Title: Palm3 (Paralemmin-3), Mus musculus [A2TJV2]

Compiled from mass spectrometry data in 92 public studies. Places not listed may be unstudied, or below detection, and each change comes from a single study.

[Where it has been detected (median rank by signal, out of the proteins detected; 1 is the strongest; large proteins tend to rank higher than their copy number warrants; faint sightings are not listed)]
• podocytes; no. 940 of 7400 (1 study)
• oocytes; no. 1100 of 3600 (2 studies, 890 to 1300)
• mini-oocytes; no. 1600 of 6000 (1 study)
• full-grown oocytes; no. 1200 of 3200 (2 studies, 1200 to 1300)
• pancreatic cancer cells; no. 2100 of 7100 (1 study)
• cultured hippocampal neurons; no. 1900 of 4400 (1 study)
• kidney tubules; no. 2300 of 6100 (2 studies, 2200 to 2300)
• kidney medullary cells; no. 1900 of 4200 (1 study)
• renal proximal tubule cells; no. 1400 of 2000 (1 study)
• stomach; no. 2600 of 7100 (1 study)
• pancreatic cancer organoids; no. 2200 of 5100 (1 study)
• CGR8 cells; no. 2400 of 6000 (1 study)
• embryonic stem cells; no. 2300 of 5000 (23 studies, middle half 1700 to 2600)
• morula; no. 1900 of 3300 (1 study)
• lung adenocarcinoma cells; no. 2500 of 5500 (1 study)
• blastocyst; no. 2400 of 4400 (3 studies, 1700 to 3700)
• mIMCD-3 cells; no. 2600 of 5100 (2 studies, 2300 to 2900)
• embryo head; no. 3200 of 7400 (1 study)
• embryo; no. 2900 of 5400 (2 studies, 2700 to 3000)
• kidney; no. 3100 of 6000 (13 studies, middle half 2800 to 3600)
• pluripotent stem cells; no. 3400 of 7000 (1 study)
• cortical neurons; no. 3600 of 7700 (2 studies, 3400 to 3800)
• CD8+ T cells; no. 3600 of 7300 (2 studies, 2300 to 5000)
• primary neurons; no. 4100 of 9200 (1 study)
• brain; no. 3800 of 7600 (6 studies, 820 to 4700)
• posterior presomitic mesoderm; no. 3800 of 7400 (1 study)
• MH22a cells; no. 3500 of 6300 (1 study)
• gastruloids; no. 3200 of 5000 (1 study)
• gastric epithelial cells; no. 3000 of 4400 (1 study)
• late 2-cell embryo; no. 3400 of 5200 (2 studies, 3300 to 3400)
• MII oocytes; no. 3400 of 5200 (2 studies, 3200 to 3500)
• glomerulus; no. 4100 of 7200 (2 studies)
• anterior presomitic mesoderm; no. 4200 of 7500 (1 study)
• hippocampus; no. 4200 of 7300 (5 studies, 2000 to 4700)
• somites; no. 4300 of 7500 (1 study)
• small cell lung cancer cells; no. 3800 of 5700 (1 study)
• cerebral cortex; no. 4300 of 7100 (4 studies, 4000 to 4900)
• striatum; no. 4800 of 8800 (1 study)
• thymus; no. 4900 of 8000 (1 study)
• thalamus; no. 5200 of 8800 (1 study)
• brain endothelial cells; no. 5000 of 7200 (1 study)

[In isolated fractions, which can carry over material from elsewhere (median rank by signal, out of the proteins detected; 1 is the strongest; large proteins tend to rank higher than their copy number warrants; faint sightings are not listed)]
• embryonic stem cells, nucleus; no. 1600 of 6700 (1 study)
• stem cells, chromatin; no. 1300 of 4600 (1 study)

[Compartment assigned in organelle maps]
• plasma membrane; E14TG2a cells

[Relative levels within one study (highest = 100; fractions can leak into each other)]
• kidney 100, brain 54, liver 20
• kidney 100, stomach 38, brain 26, gonadal adipose tissue 22, down to spleen 16

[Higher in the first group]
• mouse embryonic stem cells (E14TG2a) differentiated towards epiblast-like cells | 24 h of epiblast-like cell induction vs untreated | 2.2-fold (n=4)
• mouse embryonic stem cells (E14TG2a) differentiated towards epiblast-like cells | 48 h of epiblast-like cell induction vs untreated | 2.3-fold (n=4)
• mouse embryonic stem cells (E14TG2a) differentiated towards epiblast-like cells | 72 h of epiblast-like cell induction vs untreated | 2.2-fold (n=4)
• mouse E14Tg2a embryonic stem cells | epiblast-like stem cells (72 h) vs 2iL ground state | 4.8-fold (n=3)
• mouse E14Tg2a embryonic stem cells | 2iL to serum/LIF for 1 day vs 2iL | 2-fold (n=3)
• mouse E14Tg2a embryonic stem cells | 2iL to serum/LIF for 3 days vs 2iL | 4-fold (n=3)
• mouse E14Tg2a embryonic stem cells | 2iL to serum/LIF for 7 days vs 2iL | 2.6-fold (n=3); this study has 3 more such comparisons
• mouse embryonic fibroblast (MEF) cells | osmotic stress (sucrose 450 mosm/L, 24 h) vs control medium, both Bpgm knockdown | 1.8-fold (n=5)
• neural stem cells differentiated in culture from mouse E14 embryonic stem cells | Mettl9 knockout vs wild type | 2.8-fold (n=3)
• sciatic nerve of 12-week-old female mice | spared nerve injury vs sham surgery, 7 days after | 2.2-fold (n=6)
• sciatic nerve of 4-week-old female mice | spared nerve injury vs sham surgery, 7 days after | 2.1-fold (n=6)
• sciatic nerve of 4-week-old female mice | spared nerve injury vs sham surgery, 14 days after | 1.7-fold (n=5)
• sciatic nerve of 12-week-old male mice | spared nerve injury vs sham surgery, 7 days after | 1.9-fold (n=6); this study has 2 more such comparisons

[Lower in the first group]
• mouse embryonic stem cell lines cultured in 2i medium without feeders | NOD vs B6 strain background | 1.4-fold (n=9)
• 46C mouse embryonic stem cells | 2i + LIF medium vs serum + LIF medium | 1.7-fold (n=2)
• mouse embryonic stem cell-derived gastruloids | 72 h vs 0 h | 2.2-fold (n=3)
• mouse embryonic stem cell-derived gastruloids | 96 h vs 0 h | 3.1-fold (n=3)

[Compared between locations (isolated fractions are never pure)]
• Mus musculus | cTECs vs mTECs | 1.8-fold higher (n=3)
• Mus musculus | kidney vs brain | 1.8-fold higher (n=2)
• Mus musculus nuclear extract | kidney vs liver, ZT4 | quantified only in Kidney ZT4 (n=3)
• Mus musculus | liver vs brain | 2.8-fold lower (n=2)
• Mus musculus nuclear extract | lung vs liver, ZT7 | 9.9-fold higher (n=3)
• Mus musculus nuclear extract | lung vs liver, ZT10 | quantified only in Lung ZT10 (n=3)

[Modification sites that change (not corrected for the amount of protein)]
• S565 phosphorylation (A2TJV2): hippocampus of adult male C57BL/6N mice | pilocarpine-induced status epilepticus vs mock treatment, both 4 h after, diazepam given to both | 1.6-fold higher (n=4)
• S87 phosphorylation (A2TJV2): mouse embryonic stem cells (E14TG2a) differentiated towards epiblast-like cells | 1 h of epiblast-like cell induction vs untreated | 3.8-fold higher (n=4)
• S87 phosphorylation (A2TJV2): mouse embryonic stem cells (E14TG2a) differentiated towards epiblast-like cells | 24 h of epiblast-like cell induction vs untreated | 5.6-fold higher (n=4)
• S87 phosphorylation (A2TJV2): mouse embryonic stem cells (E14TG2a) differentiated towards epiblast-like cells | 72 h of epiblast-like cell induction vs untreated | 2.6-fold higher (n=4)